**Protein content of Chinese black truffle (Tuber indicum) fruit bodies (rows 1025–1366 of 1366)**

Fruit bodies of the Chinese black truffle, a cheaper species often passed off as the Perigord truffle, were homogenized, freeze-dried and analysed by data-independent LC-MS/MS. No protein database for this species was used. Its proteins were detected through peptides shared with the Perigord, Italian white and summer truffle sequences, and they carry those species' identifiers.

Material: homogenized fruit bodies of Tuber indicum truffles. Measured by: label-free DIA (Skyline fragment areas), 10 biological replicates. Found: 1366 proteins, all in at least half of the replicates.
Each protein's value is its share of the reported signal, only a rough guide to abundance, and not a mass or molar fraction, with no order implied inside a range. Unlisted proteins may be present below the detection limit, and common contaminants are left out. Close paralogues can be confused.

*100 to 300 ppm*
gene_name	protein_name
C7212DRAFT_167557	Uncharacterized protein
C7212DRAFT_209511	Reticulon-like protein
C7212DRAFT_295619	Dihydrolipoamide acetyltransferase component of pyruvate dehydrogenase complex
C7212DRAFT_298633	Calreticulin-domain-containing protein
C7212DRAFT_308913	CENP-V/GFA domain-containing protein
C7212DRAFT_324285	AICARFT/IMPCHase bienzyme
C7212DRAFT_332699	Glycoside hydrolase/deacetylase
C7212DRAFT_346579	Ribosomal protein L18/L5
C7212DRAFT_348258	Phosphoribosylglycinamide formyltransferase
C7212DRAFT_348590	RNI-like protein
GSTUAT00000018001	DNA replication licensing factor MCM6
GSTUAT00000769001	Probable 26S proteasome regulatory subunit p27
GSTUAT00001724001	glutamate--tRNA ligase
GSTUAT00002151001	Proteasome subunit beta
GSTUAT00004224001	Cell wall mannoprotein PIR1-like C-terminal domain-containing protein
GSTUAT00005693001	Uncharacterized protein
GSTUAT00006270001	Uncharacterized protein
GSTUAT00006395001	CobW C-terminal domain-containing protein
GSTUAT00007469001	Glycogen [starch] synthase
GSTUM_00001719001	(Perigord truffle) hypothetical protein
GSTUM_00002095001	Fatty acid synthase subunit alpha
GSTUM_00003447001	acetyl-CoA C-acetyltransferase
GSTUM_00004665001	(Perigord truffle) hypothetical protein
GSTUM_00005461001	(Perigord truffle) hypothetical protein
GSTUM_00006084001	(Perigord truffle) hypothetical protein
GSTUM_00006110001	(Perigord truffle) hypothetical protein
GSTUM_00009989001	Phosphomannomutase
GSTUM_00010090001	(Perigord truffle) hypothetical protein
GSTUM_00010398001	Phosphate transporter
GSTUM_00010735001	Serine/threonine-protein phosphatase
GSTUM_00011097001	(Perigord truffle) hypothetical protein
GSTUM_00012008001	(Perigord truffle) hypothetical protein

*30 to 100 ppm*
gene	protein
C7212DRAFT_158307	NAD(P)-binding protein
C7212DRAFT_177443	V-type proton ATPase catalytic subunit A
C7212DRAFT_178461	Coronin
C7212DRAFT_189106	Amino acid permease
C7212DRAFT_197570	MIF4G domain-containing protein
C7212DRAFT_209253	Methylenetetrahydrofolate reduct
C7212DRAFT_213861	40S ribosomal protein S6
C7212DRAFT_223557	HSP20-like chaperone
C7212DRAFT_225489	Uncharacterized protein
C7212DRAFT_226773	glycine--tRNA ligase
C7212DRAFT_232632	p53-like transcription factor
C7212DRAFT_272627	Pentafunctional AROM polypeptide
C7212DRAFT_272853	Cytidine deaminase
C7212DRAFT_274524	AA9 family lytic polysaccharide monooxygenase
C7212DRAFT_275071	Tctex-1
C7212DRAFT_275142	AhpC-TSA-domain-containing protein
C7212DRAFT_276193	EEF1-gamma domain-containing protein
C7212DRAFT_280472	Carbohydrate Esterase Family 4 protein
C7212DRAFT_281454	Isoleucine--tRNA ligase, cytoplasmic
C7212DRAFT_282442	NADH-ubiquinone oxidoreductase 78 kDa subunit, mitochondrial
C7212DRAFT_283782	Cytochrome c oxidase subunit
C7212DRAFT_286104	Peptide-methionine (R)-S-oxide reductase
C7212DRAFT_286282	SMP-30/Gluconolactonase/LRE-like region domain-containing protein
C7212DRAFT_288696	Sulfate permease
C7212DRAFT_291525	fumarate hydratase
C7212DRAFT_293688	Alpha-mannosidase
C7212DRAFT_295024	26S proteasome regulatory subunit RPN1
C7212DRAFT_296063	Calcium-transporting ATPase
C7212DRAFT_297636	Succinate dehydrogenase [ubiquinone] flavoprotein subunit, mitochondrial
C7212DRAFT_299570	alcohol dehydrogenase
C7212DRAFT_301266	AMP-dependent synthetase/ligase domain-containing protein
C7212DRAFT_303527	Cystathionine beta-synthase
C7212DRAFT_306188	Proteasome subunit alpha type
C7212DRAFT_306398	DNA sliding clamp PCNA
C7212DRAFT_309489	Uncharacterized protein
C7212DRAFT_309992	Glycine cleavage system H protein
C7212DRAFT_312317	Tyrosine specific protein phosphatases domain-containing protein
C7212DRAFT_313386	Creatinase/aminopeptidase
C7212DRAFT_313682	Gamma interferon inducible lysosomal thiol reductase GILT
C7212DRAFT_314031	glucan 1,3-beta-glucosidase
C7212DRAFT_314106	DUF92-domain-containing protein
C7212DRAFT_314147	Uncharacterized protein
C7212DRAFT_316603	pyridoxal 5'-phosphate synthase (glutamine hydrolyzing)
C7212DRAFT_316678	Putative 60S ribosomal protein L2
C7212DRAFT_319760	N-terminal nucleophile aminohydrolase
C7212DRAFT_319777	Ribosomal protein
C7212DRAFT_320336	acetyl-CoA C-acyltransferase
C7212DRAFT_321403	E2 ubiquitin-conjugating enzyme
C7212DRAFT_323615	Mitochondrial import inner membrane translocase subunit
C7212DRAFT_324211	2,3-bisphosphoglycerate-independent phosphoglycerate mutase
C7212DRAFT_324298	Proteasome subunit beta
C7212DRAFT_325645	proline--tRNA ligase
C7212DRAFT_328811	Band 7 domain-containing protein
C7212DRAFT_328906	Actin cortical patch SUR7/pH-response regulator pali
C7212DRAFT_328995	Mitochondrial fission process protein 1
C7212DRAFT_329003	Glucose-6-phosphate isomerase
C7212DRAFT_329695	Hydrophobic surface binding protein A
C7212DRAFT_330129	5'-deoxynucleotidase
C7212DRAFT_330593	Vacuolar serine protease
C7212DRAFT_331970	ADP/ATP translocase
C7212DRAFT_331974	40S ribosomal protein S7
C7212DRAFT_332265	ATP phosphoribosyltransferase
C7212DRAFT_332458	Eukaryotic translation initiation factor 5A
C7212DRAFT_335866	Ribosomal protein L6
C7212DRAFT_336247	peptidylprolyl isomerase
C7212DRAFT_337110	Peptidyl-prolyl cis-trans isomerase
C7212DRAFT_339004	Phosphomannomutase
C7212DRAFT_341461	T-complex protein 1 subunit delta
C7212DRAFT_348207	L-galactonate dehydratase
C7212DRAFT_349802	F-actin-capping protein subunit alpha
C7212DRAFT_350026	Mitochondrial glyco protein
C7212DRAFT_351834	Elongation factor 1-beta
C7212DRAFT_352732	NTF2-domain-containing protein
C7212DRAFT_354608	Glutathione S-transferase omega-like 2
C7212DRAFT_354673	Acyl-CoA dehydrogenase NM domain-like protein
C7212DRAFT_354841	ATP synthase subunit d, mitochondrial
C7212DRAFT_354929	D-lactate dehydratase
C7212DRAFT_356266	gamma-glutamylcyclotransferase
C7212DRAFT_356459	Galactose mutarotase-like protein
C7212DRAFT_357223	Diphosphomevalonate decarboxylase
C7212DRAFT_357375	protein disulfide-isomerase
C7212DRAFT_357502	allantoicase
C7212DRAFT_357680	Phosphoribosylaminoimidazole-succinocarboxamide synthase
C7212DRAFT_358620	Urease
C7212DRAFT_358819	Enolase C-terminal domain-like protein
C7212DRAFT_358891	E3 ubiquitin-protein ligase listerin
C7212DRAFT_359026	SH3 domain-containing protein
C7212DRAFT_359203	NAD(P)-binding protein
C7212DRAFT_359944	Acetyl-CoA synthetase-like protein
C7212DRAFT_360371	Phosphatidylserine decarboxylase
C7212DRAFT_360483	Uncharacterized protein
C7212DRAFT_361395	HAD-superfamily hydrolase
C7212DRAFT_361778	DNA 3'-5' helicase
C7212DRAFT_362541	Ubiquitin-activating enzyme E1 1
C7212DRAFT_362855	Orc1-like AAA ATPase domain-containing protein
C7212DRAFT_365785	Uncharacterized protein
C7212DRAFT_365847	AAA+ ATPase domain-containing protein
C7212DRAFT_366095	GroES-like protein
C7212DRAFT_367036	Cytochrome b5
C7212DRAFT_367230	tyrosinase
C7212DRAFT_367233	ABM domain-containing protein
GSTUAT00000049001	Ubiquitin carboxyl-terminal hydrolase
GSTUAT00000050001	Phosphomannomutase
GSTUAT00000323001	beta-glucosidase
GSTUAT00000370001	UBC core domain-containing protein
GSTUAT00000373001	D-lactate dehydratase
GSTUAT00000394001	fumarate hydratase
GSTUAT00000415001	uracil phosphoribosyltransferase
GSTUAT00000417001	COP9 signalosome complex subunit 5
GSTUAT00000541001	peptidylprolyl isomerase
GSTUAT00000607001	Neutral ceramidase
GSTUAT00000613001	ArsA/GET3 Anion-transporting ATPase-like domain-containing protein
GSTUAT00000708001	D-xylulose reductase
GSTUAT00000724001	CN hydrolase domain-containing protein
GSTUAT00000893001	Uncharacterized protein
GSTUAT00000900001	Uncharacterized protein
GSTUAT00001001001	Peptidyl-prolyl cis-trans isomerase
GSTUAT00001058001	Uncharacterized protein
GSTUAT00001238001	YCII-related domain-containing protein
GSTUAT00001418001	Uncharacterized protein
GSTUAT00001470001	Uncharacterized protein
GSTUAT00001581001	Thioredoxin domain-containing protein
GSTUAT00001645001	BTB domain-containing protein
GSTUAT00001789001	Coatomer subunit alpha
GSTUAT00001824001	Mitochondrial import inner membrane translocase subunit
GSTUAT00001862001	Uncharacterized protein
GSTUAT00001946001	Translation machinery-associated protein 20
GSTUAT00001949001	Band 7 domain-containing protein
GSTUAT00001969001	SGTA homodimerisation domain-containing protein
GSTUAT00002073001	FACT complex subunit
GSTUAT00002102001	Methyltransferase type 11 domain-containing protein
GSTUAT00002108001	L-serine ammonia-lyase
GSTUAT00002192001	WSC domain-containing protein
GSTUAT00002256001	adenine phosphoribosyltransferase
GSTUAT00002388001	Tctex-1 family protein
GSTUAT00002443001	Thioredoxin domain-containing protein
GSTUAT00002578001	Folic acid synthesis protein FOL1
GSTUAT00002691001	Methyltransferase type 11 domain-containing protein
GSTUAT00002727001	Aminotransferase class I/classII large domain-containing protein
GSTUAT00002735001	CobW/HypB/UreG nucleotide-binding domain-containing protein
GSTUAT00002830001	Uncharacterized protein
GSTUAT00002855001	Cyanovirin-N domain-containing protein
GSTUAT00002923001	SSD domain-containing protein
GSTUAT00003068001	Glutaredoxin domain-containing protein
GSTUAT00003091001	60S ribosomal protein L16
GSTUAT00003228001	Beta-hexosaminidase
GSTUAT00003532001	Carrier domain-containing protein
GSTUAT00003558001	DNA replication licensing factor MCM4
GSTUAT00003947001	Transcriptional repressor Tup1 N-terminal domain-containing protein
GSTUAT00004110001	RmlD-like substrate binding domain-containing protein
GSTUAT00004135001	Succinate--CoA ligase [ADP-forming] subunit beta, mitochondrial
GSTUAT00004170001	factor independent urate hydroxylase
GSTUAT00004183001	3-hydroxybutyryl-CoA dehydrogenase
GSTUAT00004330001	C2H2-type domain-containing protein
GSTUAT00004339001	ACT domain-containing protein
GSTUAT00004612001	DFDF domain-containing protein
GSTUAT00004975001	Metal resistance protein YCF1
GSTUAT00005039001	cysteine desulfurase
GSTUAT00005110001	PWI domain-containing protein
GSTUAT00005121001	threonine synthase
GSTUAT00005370001	Mannose-1-phosphate guanyltransferase
GSTUAT00005417001	Actin binding protein
GSTUAT00005570001	S-adenosyl-L-methionine-dependent methyltransferase
GSTUAT00005635001	Cytochrome c oxidase subunit 12, mitochondrial
GSTUAT00005648001	Formin binding protein
GSTUAT00005660001	Carnitine O-acetyltransferase, mitochondrial
GSTUAT00005765001	Uncharacterized protein
GSTUAT00005833001	NADP-dependent oxidoreductase domain-containing protein
GSTUAT00005949001	Acetolactate synthase
GSTUAT00006086001	Sphingolipid long chain base-responsive protein PIL1
GSTUAT00006159001	Dihydroxyacetone kinase
GSTUAT00006233001	Eukaryotic translation initiation factor 3 subunit K
GSTUAT00006258001	Mitochondrial import inner membrane translocase subunit TIM44
GSTUAT00006367001	GrpE protein homolog, mitochondrial
GSTUAT00006434001	Uncharacterized protein
GSTUAT00006453001	Glucosamine 6-phosphate N-acetyltransferase
GSTUAT00006524001	Endonuclease/exonuclease/phosphatase domain-containing protein
GSTUAT00006820001	Proteasome alpha-type subunits domain-containing protein
GSTUAT00006984001	Phosphoglycerate mutase-like protein
GSTUAT00007024001	DUF4139 domain-containing protein
GSTUAT00007040001	Gamma-glutamyltransferase
GSTUAT00007173001	Mandelate racemase/muconate lactonizing enzyme C-terminal domain-containing protein
GSTUAT00007228001	Uncharacterized protein
GSTUAT00007257001	Tubulin alpha chain
GSTUAT00007275001	Pirin N-terminal domain-containing protein
GSTUAT00007452001	Uncharacterized protein
GSTUAT00007470001	Phosphoribosylaminoimidazole carboxylase
GSTUAT00007546001	GST N-terminal domain-containing protein
GSTUAT00007620001	Pre-mRNA-splicing factor RSE1
GSTUAT00007636001	Short/branched chain specific acyl-CoA dehydrogenase, mitochondrial
GSTUAT00007662001	Lysophospholipase
GSTUAT00007745001	Actin cytoskeleton-regulatory complex protein PAN1
GSTUAT00007886001	1,3-beta-glucanosyltransferase
GSTUAT00007921001	ATP synthase subunit g, mitochondrial
GSTUAT00008003001	CCHC-type domain-containing protein
GSTUAT00008058001	Aspartate aminotransferase
GSTUAT00008180001	40S ribosomal protein S6
GSTUAT00008272001	Valine--tRNA ligase, mitochondrial
GSTUAT00008360001	Heme peroxidase
GSTUAT00008381001	Chitin-binding type-4 domain-containing protein
GSTUAT00008648001	HMG box domain-containing protein
GSTUAT00008859001	Mitochondrial presequence protease
GSTUAT00009094001	acetyl-CoA C-acetyltransferase
GSTUAT00009141001	Extracellular membrane protein CFEM domain-containing protein
GSTUAT00009168001	Vacuolar segregation subunit 7
GSTUAT00009324001	Heat shock protein 78
GSTUM_00000015001	Phenylalanine--tRNA ligase beta subunit
GSTUM_00000236001	(Perigord truffle) hypothetical protein
GSTUM_00000734001	(Perigord truffle) hypothetical protein
GSTUM_00001032001	(Perigord truffle) hypothetical protein
GSTUM_00001154001	Cytochrome c
GSTUM_00001215001	D-lactate dehydratase
GSTUM_00001473001	(Perigord truffle) hypothetical protein
GSTUM_00001575001	(Perigord truffle) hypothetical protein
GSTUM_00001651001	(Perigord truffle) hypothetical protein
GSTUM_00001923001	(Perigord truffle) hypothetical protein
GSTUM_00001924001	(Perigord truffle) hypothetical protein
GSTUM_00001952001	(Perigord truffle) hypothetical protein
GSTUM_00002459001	(Perigord truffle) hypothetical protein
GSTUM_00002470001	Dolichyl-phosphate-mannose--protein mannosyltransferase
GSTUM_00002556001	(Perigord truffle) hypothetical protein
GSTUM_00002994001	(Perigord truffle) hypothetical protein
GSTUM_00003020001	(Perigord truffle) hypothetical protein
GSTUM_00003022001	(Perigord truffle) hypothetical protein
GSTUM_00003308001	(Perigord truffle) hypothetical protein
GSTUM_00003332001	(Perigord truffle) hypothetical protein
GSTUM_00003371001	(Perigord truffle) hypothetical protein
GSTUM_00003770001	(Perigord truffle) hypothetical protein
GSTUM_00004009001	(Perigord truffle) hypothetical protein
GSTUM_00004112001	(Perigord truffle) hypothetical protein
GSTUM_00004341001	(Perigord truffle) hypothetical protein
GSTUM_00004355001	(Perigord truffle) hypothetical protein
GSTUM_00004464001	Succinate--CoA ligase [ADP-forming] subunit beta, mitochondrial
GSTUM_00004503001	Uricase
GSTUM_00004707001	(Perigord truffle) hypothetical protein
GSTUM_00005050001	(Perigord truffle) hypothetical protein
GSTUM_00005073001	(Perigord truffle) hypothetical protein
GSTUM_00005319001	serine--tRNA ligase
GSTUM_00005358001	(Perigord truffle) hypothetical protein
GSTUM_00005967001	(Perigord truffle) hypothetical protein
GSTUM_00005997001	(Perigord truffle) hypothetical protein
GSTUM_00006053001	Nuclear movement protein nudC
GSTUM_00006246001	1,4-alpha-glucan-branching enzyme
GSTUM_00006261001	(Perigord truffle) hypothetical protein
GSTUM_00006611001	(Perigord truffle) hypothetical protein
GSTUM_00006826001	V-type proton ATPase subunit C
GSTUM_00006867001	(Perigord truffle) hypothetical protein
GSTUM_00006919001	homogentisate 1,2-dioxygenase
GSTUM_00007084001	beta-glucosidase
GSTUM_00007542001	(Perigord truffle) hypothetical protein
GSTUM_00007543001	(Perigord truffle) hypothetical protein
GSTUM_00007777001	(Perigord truffle) hypothetical protein
GSTUM_00008214001	(Perigord truffle) hypothetical protein
GSTUM_00008590001	Protein transport protein SEC31
GSTUM_00008742001	methylmalonate-semialdehyde dehydrogenase (CoA acylating)
GSTUM_00009080001	(Perigord truffle) hypothetical protein
GSTUM_00009312001	(Perigord truffle) hypothetical protein
GSTUM_00009423001	NADH-ubiquinone oxidoreductase 78 kDa subunit, mitochondrial
GSTUM_00009476001	(Perigord truffle) hypothetical protein
GSTUM_00009788001	(Perigord truffle) hypothetical protein
GSTUM_00009853001	(Perigord truffle) hypothetical protein
GSTUM_00010171001	Sorting nexin MVP1
GSTUM_00010261001	Hsp90 chaperone protein kinase-targeting subunit
GSTUM_00010403001	(Perigord truffle) hypothetical protein
GSTUM_00010499001	peptidylprolyl isomerase
GSTUM_00010901001	(Perigord truffle) hypothetical protein
GSTUM_00011059001	(Perigord truffle) hypothetical protein
GSTUM_00011417001	(Perigord truffle) hypothetical protein
GSTUM_00011590001	(Perigord truffle) hypothetical protein
GSTUM_00011601001	(Perigord truffle) hypothetical protein
GSTUM_00011659001	(Perigord truffle) hypothetical protein
GSTUM_00011882001	(Perigord truffle) hypothetical protein
GSTUM_00012030001	(Perigord truffle) hypothetical protein
GSTUM_00012038001	(Perigord truffle) hypothetical protein
GSTUM_00012117001	6-phosphogluconolactonase
GSTUM_00012200001	malate synthase
GSTUM_00012218001	(Perigord truffle) hypothetical protein
GSTUM_00012225001	Tyrosine--tRNA ligase
INT6	Eukaryotic translation initiation factor 3 subunit E

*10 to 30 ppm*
gene	protein
C7212DRAFT_215820	1,3-beta-glucanosyltransferase
C7212DRAFT_277039	HTH APSES-type domain-containing protein
C7212DRAFT_277865	S-adenosyl-L-methionine-dependent methyltransferase
C7212DRAFT_282581	YAG7-like dimerisation domain-containing protein
C7212DRAFT_304320	ATP synthase subunit alpha
C7212DRAFT_317558	TauD-domain-containing protein
C7212DRAFT_334885	Succinyl-CoA:3-ketoacid-coenzyme A transferase
C7212DRAFT_337107	Histone chaperone domain-containing protein
C7212DRAFT_337348	Carboxypeptidase
C7212DRAFT_353452	threonine synthase
C7212DRAFT_360108	Endoplasmic reticulum chaperone BiP
GSTUAT00001849001	Uncharacterized protein
GSTUAT00002146001	CFEM domain-containing protein
GSTUAT00003633001	Enoyl-CoA hydratase
GSTUAT00005524001	Redoxin domain-containing protein
GSTUAT00005652001	DNA replication licensing factor MCM3
GSTUAT00008317001	mitochondrial processing peptidase
GSTUAT00008437001	Histone-binding protein RBBP4-like N-terminal domain-containing protein
GSTUAT00008441001	RRM domain-containing protein
GSTUM_00000507001	(Perigord truffle) hypothetical protein
GSTUM_00002739001	(Perigord truffle) hypothetical protein
GSTUM_00002999001	(Perigord truffle) hypothetical protein
GSTUM_00004309001	(Perigord truffle) hypothetical protein
GSTUM_00006745001	NAD-specific glutamate dehydrogenase
GSTUM_00007106001	DNA sliding clamp PCNA
GSTUM_00007415001	(Perigord truffle) hypothetical protein
GSTUM_00007691001	(Perigord truffle) hypothetical protein
GSTUM_00008536001	(Perigord truffle) hypothetical protein
GSTUM_00008741001	(Perigord truffle) hypothetical protein
GSTUM_00010477001	Endoplasmic reticulum chaperone BiP

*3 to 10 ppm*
gene	description
GSTUM_00001491001	(Perigord truffle) hypothetical protein